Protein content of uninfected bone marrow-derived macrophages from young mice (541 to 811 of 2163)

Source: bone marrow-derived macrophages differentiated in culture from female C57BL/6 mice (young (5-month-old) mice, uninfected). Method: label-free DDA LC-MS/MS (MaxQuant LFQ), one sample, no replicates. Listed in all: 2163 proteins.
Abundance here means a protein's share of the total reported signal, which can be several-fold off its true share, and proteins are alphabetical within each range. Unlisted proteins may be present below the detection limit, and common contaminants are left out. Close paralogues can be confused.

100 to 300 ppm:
Alanine--tRNA ligase, cytoplasmic (Aars1) [Q8BGQ7]; Putative protein-lysine deacylase ABHD14B (Abhd14b) [Q8VCR7]; Active breakpoint cluster region-related protein (Abr) [Q5SSL4]; Costars family protein ABRACL (Abracl) [Q4KML4]; 3-ketoacyl-CoA thiolase A, peroxisomal (Acaa1a/Acaa1b) [Q921H8]; Long-chain specific acyl-CoA dehydrogenase, mitochondrial (Acadl) [P51174]; Acyl-coenzyme A thioesterase 13 (Acot13) [Q9CQR4]; Cytosolic acyl coenzyme A thioester hydrolase (Acot7) [Q91V12]; Alcohol dehydrogenase class-3 (Adh5) [P28474]; Adenylosuccinate synthetase isozyme 2 (Adss2) [P46664]; Adenosylhomocysteinase (Ahcy) [P50247]; Activator of 90 kDa heat shock protein ATPase homolog 1 (Ahsa1) [Q8BK64]; Fructose-bisphosphate aldolase C (Aldoc) [P05063]; THO complex subunit 4 (Alyref/Alyref2) [O08583]; AP-2 complex subunit beta (Ap2b1) [Q9DBG3]; AP-2 complex subunit mu (Ap2m1) [P84091]; AP-3 complex subunit beta-1 (Ap3b1) [Q9Z1T1]; Amyloid beta A4 precursor protein-binding family B member 1-interacting protein (Apbb1ip) [Q8R5A3]; Adenine phosphoribosyltransferase (Aprt) [P08030]; Coatomer subunit delta (Arcn1) [Q5XJY5]; ADP-ribosylation factor 5 (Arf5) [P84084]; ADP-ribosylation factor 6 (Arf6) [P62331]; ADP-ribosylation factor-like protein 6-interacting protein 1 (Arl6ip1) [Q9JKW0]; PRA1 family protein 3 (Arl6ip5) [Q8R5J9]; Beta-arrestin-1 (Arrb1) [Q8BWG8]; Sodium/potassium-transporting ATPase subunit beta-3 (Atp1b3) [P97370]; Sarcoplasmic/endoplasmic reticulum calcium ATPase 2 (Atp2a2) [O55143]; ATP synthase F(0) complex subunit k, mitochondrial (Atp5mk) [Q78IK2]; V-type proton ATPase 116 kDa subunit a 1 (Atp6v0a1) [Q9Z1G4].
V-type proton ATPase subunit D (Atp6v1d) [P57746]; V-type proton ATPase subunit F (Atp6v1f) [Q9D1K2]; Apoptosis regulator BAX (Bax) [Q07813]; Branched-chain-amino-acid aminotransferase, mitochondrial (Bcat2) [O35855]; BRO1 domain-containing protein BROX (Brox) [Q8K2Q7]; Transcription factor BTF3 (Btf3) [Q64152]; Calcium/calmodulin-dependent protein kinase type 1 (Camk1) [Q91YS8]; Calpain small subunit 1 (Capns1) [O88456]; Caprin-1 (Caprin1) [Q60865]; Carbonyl reductase [NADPH] 3 (Cbr3) [Q8K354]; Cyclin-dependent kinase 18 (Cdk18) [Q04899]; Protein CDV3 (Cdv3) [Q4VAA2]; Coiled-coil-helix-coiled-coil-helix domain-containing protein 2 (Chchd2) [Q9D1L0]; Chloride intracellular channel protein 4 (Clic4) [Q9QYB1]; Clathrin light chain B (Cltb) [Q6IRU5]; Protein canopy homolog 2 (Cnpy2) [Q9QXT0]; Coatomer subunit alpha (Copa) [Q8CIE6]; Coatomer subunit beta (Copb1) [Q9JIF7]; Coatomer subunit epsilon (Cope) [O89079]; Coatomer subunit zeta-1 (Copz1) [P61924]; Coronin-7 (Coro7) [Q9D2V7]; Cysteine-rich protein 1 (Crip1) [P63254]; Rootletin (Crocc) [Q8CJ40]; Procathepsin L (Ctsl) [P06797]; Cytochrome b5 type B (Cyb5b) [Q9CQX2]; Cytoplasmic FMR1-interacting protein 1 (Cyfip1) [Q7TMB8]; CYFIP-related Rac1 interactor B (Cyrib) [Q921M7]; Disabled homolog 2 (Dab2) [P98078]; Dolichyl-diphosphooligosaccharide--protein glycosyltransferase subunit DAD1 (Dad1) [P61804].
Aspartate--tRNA ligase, cytoplasmic (Dars1) [Q922B2]; Drebrin-like protein (Dbnl) [Q62418]; Dynactin subunit 2 (Dctn2) [Q99KJ8]; ATP-dependent RNA helicase DDX39A (Ddx39a) [Q8VDW0]; ATP-dependent RNA helicase DDX3X (Ddx3x/D1Pas1) [Q62167]; Protein diaphanous homolog 1 (Diaph1) [O08808]; Dihydrolipoyl dehydrogenase, mitochondrial (Dld) [O08749]; DnaJ homolog subfamily B member 11 (Dnajb11) [Q99KV1]; Dipeptidyl peptidase 3 (Dpp3) [Q99KK7]; Dipeptidyl peptidase 2 (Dpp7) [Q9ET22]; Destrin (Dstn) [Q9R0P5]; Dynein light chain 2, cytoplasmic (Dynll2) [Q9D0M5]; Dynein light chain roadblock-type 1 (Dynlrb1) [P62627]; 3-beta-hydroxysteroid-Delta(8),Delta(7)-isomerase (Ebp) [P70245]; Enoyl-CoA hydratase, mitochondrial (Echs1) [Q8BH95]; Elongation factor 1-alpha 2 (Eef1a2) [P62631]; EH domain-containing protein 1 (Ehd1) [Q9WVK4]; EH domain-containing protein 4 (Ehd4) [Q9EQP2]; Eukaryotic translation initiation factor 1 (Eif1) [P48024]; Eukaryotic translation initiation factor 3 subunit A (Eif3a) [P23116]; Eukaryotic translation initiation factor 3 subunit E (Eif3e) [P60229]; Eukaryotic translation initiation factor 3 subunit H (Eif3h) [Q91WK2]; Eukaryotic translation initiation factor 3 subunit I (Eif3i) [Q9QZD9]; Eukaryotic translation initiation factor 3 subunit L (Eif3l) [Q8QZY1]; Eukaryotic translation initiation factor 4B (Eif4b) [Q8BGD9]; Eukaryotic translation initiation factor 4E (Eif4e) [P63073]; Engulfment and cell motility protein 1 (Elmo1) [Q8BPU7]; Elongin-B (Elob) [P62869]; Elongin-C (Eloc) [P83940].
Ectonucleoside triphosphate diphosphohydrolase 1 (Entpd1) [P55772]; Epoxide hydrolase 1 (Ephx1) [Q9D379]; Bifunctional glutamate/proline--tRNA ligase (Eprs1) [Q8CGC7]; Electron transfer flavoprotein subunit beta (Etfb) [Q9DCW4]; rRNA 2'-O-methyltransferase fibrillarin (Fbl) [P35550]; Fumarate hydratase, mitochondrial (Fh) [P97807]; FK506-binding protein 15 (Fkbp15) [Q6P9Q6]; Peptidyl-prolyl cis-trans isomerase FKBP2 (Fkbp2) [P45878]; Neutral alpha-glucosidase AB (Ganab) [Q8BHN3]; Gamma-glutamyl hydrolase (Ggh) [Q9Z0L8]; Glutaredoxin-1 (Glrx) [Q9QUH0]; Glutaminase kidney isoform, mitochondrial (Gls) [D3Z7P3]; Predicted gene 20431 (Gm20431) [E9PY39]; Ganglioside GM2 activator (Gm2a) [Q60648]; Guanine nucleotide-binding protein G(I)/G(S)/G(O) subunit gamma-12 (Gng12) [Q9DAS9]; Guanine nucleotide-binding protein G(I)/G(S)/G(O) subunit gamma-2 (Gng2) [P63213]; Growth factor receptor-bound protein 2 (Grb2) [Q60631]; GrpE protein homolog 1, mitochondrial (Grpel1) [Q99LP6]; Glutathione reductase, mitochondrial (Gsr) [P47791]; Glycogenin-1 (Gyg1) [Q9R062]; Trifunctional enzyme subunit alpha, mitochondrial (Hadha) [Q8BMS1]; Trifunctional enzyme subunit beta, mitochondrial (Hadhb) [Q99JY0]; Hepatoma-derived growth factor (Hdgf) [P51859]; Hexokinase-2 (Hk2) [O08528]; Signal peptide peptidase (Hm13) [Q9D8V0]; High mobility group protein HMG-I/HMG-Y (Hmga1) [P17095]; High mobility group protein HMGI-C (Hmga2) [P52927]; Heterogeneous nuclear ribonucleoproteins C1/C2 (Hnrnpc) [Q9Z204]; Heterogeneous nuclear ribonucleoprotein L (Hnrnpl) [Q8R081].
Hematopoietic prostaglandin D synthase (Hpgds) [Q9JHF7]; 3-hydroxyacyl-CoA dehydrogenase type-2 (Hsd17b10) [O08756]; Estradiol 17-beta-dehydrogenase 11 (Hsd17b11) [Q9EQ06]; Isocitrate dehydrogenase [NADP], mitochondrial (Idh2) [P54071]; Isocitrate dehydrogenase [NAD] subunit alpha, mitochondrial (Idh3a) [Q9D6R2]; Cation-independent mannose-6-phosphate receptor (Igf2r) [Q07113]; MICOS complex subunit Mic60 (Immt) [Q8CAQ8]; Inositol monophosphatase 1 (Impa1) [O55023]; Importin-9 (Ipo9) [Q91YE6]; Jupiter microtubule associated homolog 1 (Jpt1) [P97825]; Voltage-gated potassium channel subunit beta-2 (Kcnab2) [P62482]; BTB/POZ domain-containing protein KCTD12 (Kctd12) [Q6WVG3]; Importin subunit beta-1 (Kpnb1) [P70168]; Ragulator complex protein LAMTOR1 (Lamtor1) [Q9CQ22]; Ragulator complex protein LAMTOR3 (Lamtor3) [O88653]; Ragulator complex protein LAMTOR5 (Lamtor5) [Q9D1L9]; Galectin-9 (Lgals9) [O08573]; Leupaxin (Lpxn) [Q99N69]; Alpha-2-macroglobulin receptor-associated protein (Lrpap1) [P55302]; Leucine-rich PPR motif-containing protein, mitochondrial (Lrpprc) [Q6PB66]; Leucine-rich repeat flightless-interacting protein 1 (Lrrfip1) [Q3UZ39]; Epididymis-specific alpha-mannosidase (Man2b2) [O54782]; Mesencephalic astrocyte-derived neurotrophic factor (Manf) [Q9CXI5]; Dual specificity mitogen-activated protein kinase kinase 1 (Map2k1) [P31938]; Mitogen-activated protein kinase 1 (Mapk1) [P63085]; Microtubule-associated protein RP/EB family member 1 (Mapre1) [Q61166]; Myristoylated alanine-rich C-kinase substrate (Marcks) [P26645]; Muscleblind-like protein 1 (Mbnl1/Mbnl2) [Q9JKP5]; Microsomal glutathione S-transferase 1 (Mgst1) [Q91VS7].
MICOS complex subunit Mic10 (Micos10) [Q7TNS2]; Mitochondrial carrier homolog 2 (Mtch2) [Q791V5]; Protein LYRIC (Mtdh) [Q80WJ7]; C-1-tetrahydrofolate synthase, cytoplasmic (Mthfd1) [Q922D8]; Myeloid-derived growth factor (Mydgf) [Q9CPT4]; Myosin-14 (Myh14) [Q6URW6]; Myoferlin (Myof) [Q69ZN7]; Alpha-N-acetylglucosaminidase (Naglu) [O88325]; Alpha-soluble NSF attachment protein (Napa) [Q9DB05]; Asparagine--tRNA ligase, cytoplasmic (Nars1) [Q8BP47]; Condensin complex subunit 2 (Ncaph) [Q8C156]; Neutrophil cytosol factor 4 (Ncf4) [P97369]; Na(+)/H(+) exchange regulatory cofactor NHE-RF1 (Nherf1) [P70441]; Non-POU domain-containing octamer-binding protein (Nono) [Q99K48]; Nuclear ubiquitous casein and cyclin-dependent kinase substrate 1 (Nucks1) [Q80XU3]; Nuclear transport factor 2 (Nutf2) [P61971]; Ornithine aminotransferase, mitochondrial (Oat) [P29758]; Oxysterol-binding protein-related protein 8 (Osbpl8) [B9EJ86]; Succinyl-CoA:3-ketoacid coenzyme A transferase 1, mitochondrial (Oxct1) [Q9D0K2]; Poly(rC)-binding protein 2 (Pcbp2) [Q61990]; Protein-L-isoaspartate(D-aspartate) O-methyltransferase (Pcmt1) [P23506]; Programmed cell death 6-interacting protein (Pdcd6ip) [Q9WU78]; Pyruvate dehydrogenase E1 component subunit beta, mitochondrial (Pdhb) [Q9D051]; Astrocytic phosphoprotein PEA-15 (Pea15) [Q62048]; Xaa-Pro dipeptidase (Pepd) [Q11136]; ATP-dependent 6-phosphofructokinase, platelet type (Pfkp) [Q9WUA3]; 6-phosphogluconolactonase (Pgls) [Q9CQ60]; Phosphatidylinositol-binding clathrin assembly protein (Picalm) [Q7M6Y3]; Phosphatidylinositol 3-kinase regulatory subunit alpha (Pik3r1) [P26450].
Pleckstrin homology domain-containing family O member 2 (Plekho2) [Q8K124]; Plastin-3 (Pls3) [Q99K51]; Serum paraoxonase/lactonase 3 (Pon3) [Q62087]; Serine/threonine-protein phosphatase 2A catalytic subunit beta isoform (Ppp2cb/Ppp2ca) [P62715]; Palmitoyl-protein thioesterase 1 (Ppt1) [O88531]; cAMP-dependent protein kinase type I-alpha regulatory subunit (Prkar1a) [Q9DBC7]; Glucosidase 2 subunit beta (Prkcsh) [O08795]; Proteasome subunit alpha type-2 (Psma2) [P49722]; Proteasome subunit beta type-2 (Psmb2) [Q9R1P3]; Proteasome subunit beta type-3 (Psmb3) [Q9R1P1]; Proteasome subunit beta type-8 (Psmb8) [P28063]; 26S proteasome regulatory subunit 4 (Psmc1) [P62192]; 26S proteasome regulatory subunit 7 (Psmc2) [P46471]; 26S proteasome non-ATPase regulatory subunit 1 (Psmd1) [Q3TXS7]; 26S proteasome non-ATPase regulatory subunit 11 (Psmd11) [Q8BG32]; 26S proteasome non-ATPase regulatory subunit 13 (Psmd13) [Q9WVJ2]; 26S proteasome non-ATPase regulatory subunit 14 (Psmd14) [O35593]; 26S proteasome non-ATPase regulatory subunit 4 (Psmd4) [O35226]; 26S proteasome non-ATPase regulatory subunit 5 (Psmd5) [Q8BJY1]; 26S proteasome non-ATPase regulatory subunit 7 (Psmd7) [P26516]; Proteasome activator complex subunit 1 (Psme1) [P97371]; Proteasome activator complex subunit 2 (Psme2) [P97372]; Polypyrimidine tract-binding protein 1 (Ptbp1) [P17225]; Prostaglandin reductase 1 (Ptgr1) [Q91YR9]; Apoptosis-associated speck-like protein containing a CARD (Pycard) [Q9EPB4]; Glycogen phosphorylase, brain form (Pygb) [Q8CI94]; Ras-related protein Rab-8A (Rab8a) [P55258]; Ras-related protein Ral-A (Rala) [P63321]; Ras-related protein Rap-1A (Rap1a) [P62835].
Arginine--tRNA ligase, cytoplasmic (Rars1) [Q9D0I9]; RNA binding motif protein, X-linked-like-1 (Rbmxl1) [Q91VM5]; Protein S100-A13 (S100a13) [P97352]; Small COPII coat GTPase SAR1A (Sar1a) [P36536]; Serine--tRNA ligase, cytoplasmic (Sars1) [P26638]; Secretory carrier-associated membrane protein 3 (Scamp3) [O35609]; Syntenin-1 (Sdcbp) [O08992]; Stromal cell-derived factor 2-like protein 1 (Sdf2l1) [Q9ESP1]; Protein SEC13 homolog (Sec13) [Q9D1M0]; Protein transport protein Sec61 subunit alpha isoform 1 (Sec61a1/Sec61a2) [P61620]; Protein transport protein Sec61 subunit beta (Sec61b) [Q9CQS8]; Septin-11 (Septin11) [Q8C1B7]; Septin-2 (Septin2) [P42208]; Septin (Septin7) [E9Q1G8]; Septin-9 (Septin9) [Q80UG5]; Tricarboxylate transport protein, mitochondrial (Slc25a1) [Q8JZU2]; Mitochondrial adenyl nucleotide antiporter SLC25A24 (Slc25a24) [Q8BMD8]; Amino acid transporter heavy chain SLC3A2 (Slc3a2) [P10852]; Cyclic GMP-AMP phosphodiesterase SMPDL3A (Smpdl3a) [P70158]; Staphylococcal nuclease domain-containing protein 1 (Snd1) [Q78PY7]; Small nuclear ribonucleoprotein Sm D1 (Snrpd1) [P62315]; Small nuclear ribonucleoprotein Sm D2 (Snrpd2) [P62317]; Small nuclear ribonucleoprotein Sm D3 (Snrpd3) [P62320]; Small nuclear ribonucleoprotein-associated protein N (Snrpn/Snrpb) [P63163]; Sorting nexin-1 (Snx1) [Q9WV80]; Sorting nexin-12 (Snx12) [O70493]; Sterol O-acyltransferase 1 (Soat1) [Q61263]; Signal peptidase complex subunit 2 (Spcs2) [Q9CYN2]; Sepiapterin reductase (Spr) [Q64105].
Sorcin (Sri) [Q6P069]; Serine/arginine-rich splicing factor 6 (Srsf6) [Q3TWW8]; Translocon-associated protein subunit alpha (Ssr1) [Q9CY50]; Stress-induced-phosphoprotein 1 (Stip1) [Q60864]; Dolichyl-diphosphooligosaccharide--protein glycosyltransferase subunit STT3A (Stt3a) [P46978]; Syntaxin-12 (Stx12) [Q9ER00]; Syntaxin-7 (Stx7) [O70439]; Succinate--CoA ligase [ADP/GDP-forming] subunit alpha, mitochondrial (Suclg1) [Q9WUM5]; Heterogeneous nuclear ribonucleoprotein Q (Syncrip) [Q7TMK9]; Nesprin-2 (Syne2) [Q6ZWQ0]; Tubulin-specific chaperone A (Tbca) [P48428]; Transmembrane emp24 domain-containing protein 2 (Tmed2) [Q9R0Q3]; Transmembrane emp24 domain-containing protein 7 (Tmed7) [E9Q7G1]; Transmembrane protein 106A (Tmem106a) [Q8VC04]; Transmembrane protein 43 (Tmem43) [Q9DBS1]; Protein disulfide-isomerase TMX3 (Tmx3) [Q8BXZ1]; Tropomyosin 1, alpha (Tpm1) [G5E8R2]; Trafficking protein particle complex 8 (Trappc8) [A0A286YCX6]; Transient receptor potential cation channel subfamily V member 2 (Trpv2) [Q9WTR1]; Tubulin alpha-4A chain (Tuba4a) [P68368]; Tubulin beta-2A chain (Tubb2a) [Q7TMM9]; Twinfilin-2 (Twf2) [Q9Z0P5]; Thioredoxin reductase 1, cytoplasmic (Txnrd1) [Q9JMH6]; UDP-glucose:glycoprotein glucosyltransferase 1 (Uggt1) [Q6P5E4]; UTP--glucose-1-phosphate uridylyltransferase (Ugp2) [Q91ZJ5]; Cytochrome b-c1 complex subunit 9 (Uqcr10) [Q8R1I1]; Cytochrome b-c1 complex subunit 1, mitochondrial (Uqcrc1) [Q9CZ13]; General vesicular transport factor p115 (Uso1) [Q9Z1Z0]; Ubiquitin carboxyl-terminal hydrolase 14 (Usp14) [Q9JMA1].
Ubiquitin carboxyl-terminal hydrolase 5 (Usp5) [P56399]; Vesicle-associated membrane protein 3 (Vamp3) [P63024]; Vesicle-associated membrane protein 8 (Vamp8) [O70404]; Vesicle-associated membrane protein-associated protein A (Vapa) [Q9WV55]; Proto-oncogene vav (Vav1) [P27870]; Non-selective voltage-gated ion channel VDAC3 (Vdac3) [Q60931]; Vacuolar protein sorting-associated protein 18 homolog (Vps18) [Q8R307]; Vacuolar protein sorting-associated protein 26A (Vps26a) [P40336]; Actin nucleation-promoting factor WAS (Was) [P70315]; WAS/WASL-interacting protein family member 1 (Wipf1) [Q8K1I7].